Plasmodium falciparum PF3D7_1450500 (Uncharacterized protein)

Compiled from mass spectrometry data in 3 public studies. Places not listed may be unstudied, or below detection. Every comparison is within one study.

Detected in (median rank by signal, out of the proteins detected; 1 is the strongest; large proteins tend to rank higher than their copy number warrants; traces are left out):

cultured cells (Plasmodium falciparum with Homo sapiens); rank 200 of 2500 (1 study)
gametocytes; rank 260 of 4300 (1 study)
cultured cells; rank 580 of 4100 (1 study)
asexual blood stage (Plasmodium falciparum with Homo sapiens); rank 3000 of 5900 (1 study)